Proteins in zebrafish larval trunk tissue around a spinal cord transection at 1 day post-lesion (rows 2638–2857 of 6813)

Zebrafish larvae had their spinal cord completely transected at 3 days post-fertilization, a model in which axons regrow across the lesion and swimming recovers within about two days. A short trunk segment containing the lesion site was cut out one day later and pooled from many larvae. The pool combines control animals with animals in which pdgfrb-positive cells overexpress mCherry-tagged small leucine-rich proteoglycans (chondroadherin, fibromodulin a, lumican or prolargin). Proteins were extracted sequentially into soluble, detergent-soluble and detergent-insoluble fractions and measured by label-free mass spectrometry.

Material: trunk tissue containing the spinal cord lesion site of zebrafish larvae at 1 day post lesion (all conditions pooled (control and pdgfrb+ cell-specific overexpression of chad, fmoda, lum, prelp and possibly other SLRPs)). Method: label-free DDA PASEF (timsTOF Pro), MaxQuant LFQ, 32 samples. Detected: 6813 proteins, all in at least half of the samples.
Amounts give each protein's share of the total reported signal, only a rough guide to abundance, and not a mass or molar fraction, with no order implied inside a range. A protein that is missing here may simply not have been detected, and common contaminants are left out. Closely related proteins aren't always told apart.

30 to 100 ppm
Gene	Accession	Name
A0A2R8RJ59	A0A2R8RJ59	Uncharacterized protein
ablim2	U3JA30	Actin-binding LIM protein family, member 2
acat2	Q5SPA3	Acetyl-CoA acetyltransferase 2
acp2	A0A1D5NT07	Acid phosphatase 2, lysosomal
acy1	F1QZ04	N-acyl-L-amino-acid amidohydrolase
adpgk	A0A286YBG9	ADP-dependent glucokinase
adrm1b	Q6NZ09	Proteasomal ubiquitin receptor ADRM1
agps	F1QC72	Alkylglycerone-phosphate synthase
alox5b.3	F1R442	Arachidonate 5-lipoxygenase b, tandem duplicate 3
amt	A9C3Q7	Aminomethyltransferase
ap3b1a	A0A0G2KCY3	Adaptor-related protein complex 3 subunit beta 1a
arf1	Q803D1	ADP-ribosylation factor 1
arrb2b	Q7T2D2	Arrb2b protein
atp5if1b	Q1LYB6	ATPase inhibitor B, mitochondrial
atp6v1f	Q6DRK0	V-type proton ATPase subunit F
b2ml	E7F1G6	Beta-2-microglobulin
c5	E7FCV2	Complement component 5
cacybp	B0S6K3	Calcyclin-binding protein
cadpsb	F1RCD5	Ca2+-dependent activator protein for secretion b
ccbl1	F1QAI8	Kynurenine aminotransferase 1
cdc34a	Q803V7	Cell division cycle 34 homolog (S. cerevisiae) a
cdv3	Q7T370	Protein CDV3 homolog
chad	F1Q7R2	Chondroadherin
ciapin1	Q6AZB3	Anamorsin
clica	Q6P5J7	Chloride intracellular channel 3
clint1a	A0A2R8QJD2	Clathrin interactor 1a
clpp	Q5PNM4	ATP-dependent Clp protease proteolytic subunit
cmasa	Q0E671	N-acylneuraminate cytidylyltransferase A
col2a1b	A0A0H2UKU2	Collagen, type II, alpha 1b
col4a2	A0A0H2UKP2	Collagen, type IV, alpha 2
comta	F4ZGF2	Catechol O-methyltransferase A
crabp2a	Q801Y4	Cellular retinoic acid binding protein type II
csde1	E9QFH8	Cold shock domain-containing E1, RNA-binding
ctr9	A3KDM3	CTR9 homolog, Paf1/RNA polymerase II complex component
cul4b	F8W428	Cullin 4B
cutc	Q5XJE1	Copper homeostasis protein cutC homolog
dap	F1QHJ4	Death-associated protein
dera	B0UYS4	2-deoxy-D-ribose 5-phosphate aldolase
dhdhl	A8E7G0	Dihydrodiol dehydrogenase (dimeric), like
dhrs12	B0UYL5	Dehydrogenase/reductase (SDR family) member 12
diaph2	F1QPQ4	Diaphanous-related formin 2
dnajc2	Q6NWJ4	DnaJ homolog subfamily C member 2
dock11	B0R034	Dedicator of cytokinesis protein 11
dock8	F1QJ79	Dedicator of cytokinesis 8
dut	A0A2R8QPR3	Deoxyuridine 5-triphosphate nucleotidohydrolase
eif2b5	F1RBR0	eIF-2B GDP-GTP exchange factor subunit epsilon
eif4ebp3l	Q98TT6	Eukaryotic translation initiation factor 4E-binding protein 3-like
elavl3	A0A0R4IC33	ELAV-like protein
emc7	Q5TYV0	Endoplasmic reticulum membrane protein complex subunit 7
fmr1	F1R159	Synaptic functional regulator FMR1
ftcd	F1QZ40	Formimidoyltetrahydrofolate cyclodeaminase
fuca1.2	Q1LUJ4	Alpha-L-fucosidase
galk1	F1R3T4	Galactokinase 1
gclc	Q6NV35	Glutamate--cysteine ligase
gid8b/gid8a	E7FGY2	Glucose-induced degradation protein 8-B homolog
gipc2	Q7ZV93	GAIP c-terminus interacting protein 2
glt8d1	Q5U3H3	Glycosyltransferase 8 domain-containing protein 1
glulb	Q7ZVF2	Glutamine synthetase
gna11b	Q5RKP9	Guanine nucleotide-binding protein (G protein), alpha 11b (Gq class)
gna13b	F1QHJ3	Guanine nucleotide-binding protein (G protein), alpha 13b
gnmt	F1Q884	Glycine N-methyltransferase
gnsb	A0A0R4IMG2	N-acetylglucosamine-6-sulfatase
gpt2l	Q6NYL5	Alanine aminotransferase 2-like
gpx4a	F6NPA3	Glutathione peroxidase
grhprb	F1QYH7	Glyoxylate reductase/hydroxypyruvate reductase b
h6pd	E7FGT2	Hexose-6-phosphate dehydrogenase (glucose 1-dehydrogenase)
hectd1	A0A0R4IGL6	HECT-type E3 ubiquitin transferase
hhla2a.1	Q58EM0	HERV-H LTR-associating 2a, tandem duplicate 1
hmgb3b	E7F0H8	High mobility group box 3b
hmox2a	A7MD59	Heme oxygenase
hnrnpua	E7F3J2	Heterogeneous nuclear ribonucleoprotein Ua
hsd17b14	Q6DEH9	Hydroxysteroid (17-beta) dehydrogenase 14
igf2bp2a	A9C3V8	Insulin-like growth factor 2 mRNA-binding protein 2a
ipo11	B0S6M2	Importin 11
irf5	B0S682	Interferon regulatory factor 5
irg1	B0UYM1	Aconitate decarboxylase 1
itpa	A5WVX0	Inosine triphosphate pyrophosphatase
lamtor5	E7FA90	Late endosomal/lysosomal adaptor and MAPK and MTOR activator 5
larp4aa	E9QDP4	La ribonucleoprotein 4Aa
larp4ab	X1WDN3	La ribonucleoprotein 4Ab
lig3	F1QJL4	DNA ligase
lims1	F1QQT3	LIM domain-containing protein
llgl2	Q7SZE3	LLGL scribble cell polarity complex component 2
lnpka	Q7ZU80	Endoplasmic reticulum junction formation protein lunapark-A
LOC100001114	A0A0G2KZ18	Microtubule-associated protein
LOC100329813	A0A2R8QK05	Uncharacterized protein
LOC101882839	E7FC11	Cadherin 27
LOC556199	F1R3D9	Phosphorylase b kinase regulatory subunit
LOC557507	E7FFC4	Apoptosis-inducing factor mitochondria-associated 2
LOC559637	E7FF92	Synaptotagmin
LOC565130	E7F7U1	Paxillin
LOC567928	F1QIJ3	Laminin, gamma 2
LOC570106	E7F9M6	ATP-dependent 6-phosphofructokinase
lrrc20	A0A0R4IPB8	Leucine-rich repeat-containing 20
lrrc47	F1QAF8	Leucine-rich repeat-containing 47
lrrc57	Q6DHL5	Leucine-rich repeat-containing protein 57
lrrc8c	E7F333	Leucine-rich repeat-containing 8 VRAC subunit C
lsm1	Q6DBW5	U6 snRNA-associated Sm-like protein LSm1
lsp1	E7EZF4	Lymphocyte-specific protein 1 a
ltv1	Q5U3J8	Protein LTV1 homolog
mb	Q6VN46	Myoglobin
meis1b	Q90XH2	Meis homeobox 1 b
mknk2b	B0S6F4	MAPK-interacting serine/threonine kinase 2b
mpp6a	F1QKE3	Membrane protein, palmitoylated 6a (MAGUK p55 subfamily member 6)
mrc1b	F1QYF2	Mannose receptor, C type 1b
mrpl38	F1QA41	Mitochondrial ribosomal protein L38
mrpl47	E7F6A5	Mitochondrial ribosomal protein L47
mrps17	Q503X4	Mitochondrial ribosomal protein S17
msrb3	Q5TZH6	Peptide-methionine (R)-S-oxide reductase
mss51	F1RC59	MSS51 mitochondrial translational activator
mtx1b	Q1L8P8	Metaxin
myl4	F1Q6V0	Myosin, light chain 4, alkali
myo1b	F1R617	Myosin IB
myo1d	E7F9L8	Unconventional myosin-Id
nampta	E7F8T6	Nicotinamide phosphoribosyltransferase
napba	E7FE03	N-ethylmaleimide-sensitive factor attachment protein, beta a
ncam1a	B3DH85	NCAM
ncapg	A0A2R8Q9M3	Non-SMC condensin I complex, subunit G
ncbp2	Q8JGR6	Nuclear cap-binding protein subunit 2
nckap1	B0S6R1	Nck-associated protein 1
neu3.2	Q6DEM9	Exo-alpha-sialidase
nfu1	B0S8L0	NFU1 iron-sulfur cluster scaffold homolog, mitochondrial
ngly1	Q503I8	Peptide-N(4)-(N-acetyl-beta-glucosaminyl)asparagine amidase
nt5dc2	Q08C96	5-nucleotidase domain-containing 2
ntmt1	F1QAE8	N-terminal Xaa-Pro-Lys N-methyltransferase 1
nucb2a	F1QW82	Nucleobindin 2a
nup85	Q6DBY0	Nuclear pore complex protein Nup85
oat	F8W5L3	Ornithine--oxo-acid aminotransferase
ogdhb	E7EZ05	Oxoglutarate dehydrogenase (succinyl-transferring)
pabpn1	A7YYD9	Poly(A)-binding protein, nuclear 1
pafah1b1b	Q803D2	Lissencephaly-1 homolog B
paplna	E7F419	Papilin a, proteoglycan-like sulfated glycoprotein
parvaa	Q6DRM4	Actopaxin
pcyt2	A8BAQ7	CTP:phosphoethanolamine cytidylyltransferase
pdcd11	B8JIP9	Programmed cell death 11
phpt1	Q6DC18	14 kDa phosphohistidine phosphatase
pithd1	Q6NYX8	PITH domain-containing protein 1
plcd1a	A0A0R4IGD7	Phosphoinositide phospholipase C
plgrkt	Q499A2	Plasminogen receptor, C-terminal lysine transmembrane protein
plrg1	Q5U3B5	Pleiotropic regulator 1
pmm2	Q7ZTZ3	Phosphomannomutase
polr2b	A0A0R4IXL0	DNA-directed RNA polymerase subunit beta
polr2c	Q7ZV11	Polymerase (RNA) II (DNA directed) polypeptide C
polr2j	Q4VBU5	Polr2j protein
ppcs	F1QLS7	Phosphopantothenoylcysteine synthetase
ppp4cb	A9JRC7	Serine/threonine-protein phosphatase 4 catalytic subunit B
ppp6r2a	Q5RGI5	Protein phosphatase 6, regulatory subunit 2a
psmg1	Q6DG91	Proteasome assembly chaperone 1
pter	Q0P3Z2	N-acetyltaurine hydrolase
pum3	X1WGX5	Pumilio homolog 3
pus7	B1H1H9	Pseudouridine synthase 7
pvalb9	Q800A1	Parvalbumin 9
rab13	Q7T3A4	Ras-related protein Rab-13
rab6a	A9ULS4	RAB6A, member RAS oncogene family
ralba	Q6DC92	Small monomeric GTPase
ranbp3b	Q6PCR4	RAN-binding protein 3b
rbbp9	Q1MT41	Retinoblastoma-binding protein 9
rbfox1l	Q7ZT82	RNA binding protein fox-1 homolog 1-like
rcn1	F1R369	Reticulocalbin 1, EF-hand calcium-binding domain
reep5	Q6PBX9	Receptor expression-enhancing protein 5
retsat	Q5BLE8	All-trans-retinol 13,14-reductase
rhoad	Q6DHE8	Rho-related GTP-binding protein RhoA-D
ric8b	Q6DRJ9	Chaperone Ric-8B
rrm2	P79733	Ribonucleoside-diphosphate reductase subunit M2
s100b	Q6DGT8	Metastasin
s100v1	E7FGU0	S100 calcium-binding protein V1
safb	Q1LV81	Scaffold attachment factor B
sec24a	A0A0R4ICL5	SEC24 homolog A, COPII coat complex component
selenof	Q802F3	Selenoprotein F
serpina10a	Q5RIH8	Serpin peptidase inhibitor, clade A (alpha-1 antiproteinase, antitrypsin), member 10a
sf1	A0A0R4IBT0	Branchpoint-bridging protein
si	A0A0G2L1N0	P-type domain-containing protein
si:ch1073-335m2.2	F1Q618	Msx2-interacting protein
si:ch211-156b7.4	A0A0R4IQ83	
si:ch211-256m1.8	E7FA20	Isoaspartyl peptidase/L-asparaginase
si:ch211-69l10.4	X1WGW0	Si:ch211-69l10.4
si:dkey-105h12.2	E7F8T4	
si:dkey-180p18.9	Q5RH67	Aldo-keto reductase family 1, member B1 (aldose reductase), tandem duplicate 2
si:dkey-250d21.1	E7EYR8	Si:dkey-250d21.1
si:dkey-27a13.3	K7DYI0	Collagen, type XVI, alpha 1
si:dkey-34l15.1	A0A2R8RWI3	Rhodanese domain-containing protein
si:dkey-6n6.1	Q1LYN3	Si:dkey-6n6.1
si:dkey-82j4.2	E9QF30	Si:dkey-82j4.2
si:dkeyp-57f11.2	X1WDI1	Supervillin c
si:dkeyp-82a1.6	A0A2R8QIS1	Uncharacterized protein
smpd4	Q6PFJ7	Sphingomyelin phosphodiesterase 4
sms	F1RDD7	Spermine synthase
snw1	Q6DRP3	SNW domain-containing protein 1
src	Q1JPZ3	Proto-oncogene tyrosine-protein kinase Src
srrm1	E7F1X7	Serine/arginine repetitive matrix 1
stam2	A8WI00	Signal transducing adaptor molecule (SH3 domain and ITAM motif) 2
stat6	B3DGV1	Signal transducer and activator of transcription
stx12	A5PMJ7	Syntaxin 12
syn2a	F1R0A8	Synapsin IIa
tes	F1QNJ3	Testin
thoc3	Q6AXK9	THO complex 3
tk1	Q803Y1	Thymidine kinase
tm9sf4	F1Q4U1	Transmembrane 9 superfamily member
tnpo3	Q7ZW13	Transportin 3
trip12	F1RCR6	E3 ubiquitin-protein ligase TRIP12
tsnax	A0A2R8QG76	Translin-associated factor X
ttll12	A0A0R4IKV1	Tubulin tyrosine ligase-like family, member 12
tubb6	A0A0R4IXC8	Tubulin beta chain
uba3	Q7ZVX6	NEDD8-activating enzyme E1 catalytic subunit
ufd1l	Q6DRD5	Ubiquitin fusion degradation 1-like
upb1	B0V1I3	Ureidopropionase, beta
uprt	Q6NYU7	Uracil phosphoribosyltransferase homolog
vta1	A0A2R8RJY3	Vesicle (multivesicular body)-trafficking 1
vtna	F1R4H1	Vitronectin a
vtnb	F1Q5D8	Vitronectin b
wdr12	Q6NX08	Ribosome biogenesis protein wdr12
wdr43	A9JR96	WD repeat domain 43
wdr5	Q7ZTX2	WD repeat domain 5
wdr82	Q6NV31	WD repeat-containing protein 82
zgc:158423	F1R3F0	
zgc:162544	F1Q9K6	Sulfurtransferase
zgc:162816	A0A0R4IJQ7	
zgc:55891	F1QW04	V-type proton ATPase subunit a
zgc:56676	Q7ZW93	Eukaryotic translation initiation factor 1B
zgc:92313	F1QV56	